Title: PE P-34:1

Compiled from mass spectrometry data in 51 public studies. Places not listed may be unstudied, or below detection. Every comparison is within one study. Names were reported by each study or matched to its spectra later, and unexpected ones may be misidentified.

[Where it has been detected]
* blood plasma (Homo sapiens): 10 studies
* blood serum (Homo sapiens): 5 studies
* subcutaneous adipose tissue (Homo sapiens): 3 studies
* retina (Mus musculus): 3 studies
* sciatic nerve (Mus musculus): 3 studies
* visceral adipose tissue (Homo sapiens): 2 studies
* Huh-7 Lok cells (Homo sapiens): 2 studies
* blood plasma (Mus musculus): 2 studies
* kidney (Mus musculus): 2 studies
* liver (Mus musculus): 2 studies
* eggs (Aedes albopictus): 1 study
* MDA-MB-468 cells (Homo sapiens): 1 study
* SKOV3IP1 cells (Homo sapiens): 1 study
* adipocytes (Homo sapiens): 1 study
* Huh7 cells (Homo sapiens): 1 study
* GSC 8-11 cells (Homo sapiens): 1 study
* pancreatic cyst fluid (Homo sapiens): 1 study
* skeletal muscle (Homo sapiens): 1 study
* muscle (Homo sapiens): 1 study
* prostate (Homo sapiens): 1 study
* 22Rv1 cells (Homo sapiens): 1 study
* HCT116 cells (Homo sapiens): 1 study
* umbilical cord blood plasma (Homo sapiens): 1 study
* cord blood plasma (Homo sapiens): 1 study
* frontal cortex (Homo sapiens): 1 study
* mammary epithelial stem-like cells (Homo sapiens): 1 study
* embryonic fibroblasts (Mus musculus): 1 study
* embryonic stem cells (Mus musculus): 1 study
* induced pluripotent stem cells (Mus musculus): 1 study
* dorsal root ganglion (Mus musculus): 1 study
* macrophages (Mus musculus): 1 study
* skeletal muscle (Mus musculus): 1 study
* cecum (Mus musculus): 1 study
* cecum (Mus musculus with Bacteroides thetaiotaomicron): 1 study
* entorhinal cortex (Mus musculus): 1 study
* primary visual cortex (Mus musculus): 1 study
* cortical neurons (Mus musculus): 1 study
* heart (Mus musculus): 1 study
* cerebral cortex (Mus musculus): 1 study
* feces (Mus musculus): 1 study
* blood plasma (Rattus norvegicus): 1 study
* supraspinatus muscle (Rattus norvegicus): 1 study
* distal colon (Rattus norvegicus): 1 study
* colon (Rattus norvegicus): 1 study
* intestinal neoplasm (Rattus norvegicus): 1 study
* cultured cells (Trypanosoma brucei brucei): 1 study

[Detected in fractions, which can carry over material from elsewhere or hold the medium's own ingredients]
* frontal cortex, extracellular vesicles (Homo sapiens): 1 study
* gastrocnemius muscle, mitochondria (Rattus norvegicus): 1 study

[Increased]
* db/db diabetic vs db/m control, in blood plasma of mice: 2.4× (n=5)
* MMV688279 (0.5 µM, 5 h) vs DMSO, in cultured bloodstream-form Trypanosoma brucei brucei strain 427 cells: 3.4× (n=4)
* MMV689028 (0.5 µM, 5 h) vs DMSO, in cultured bloodstream-form Trypanosoma brucei brucei strain 427 cells: 2.1× (n=4)
* MMV689029 (0.5 µM, 5 h) vs DMSO, in cultured bloodstream-form Trypanosoma brucei brucei strain 427 cells: 2.4× (n=4)
* CHCHD10 S55L mutant vs wild type, both on control diet, in heart of 75-day-old mice: 1.7× (n=8)

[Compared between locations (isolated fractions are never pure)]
* infarct vs remote region 3 days after ischemia/reperfusion, in left ventricle heart tissue of mice: 1.6× higher (n=6)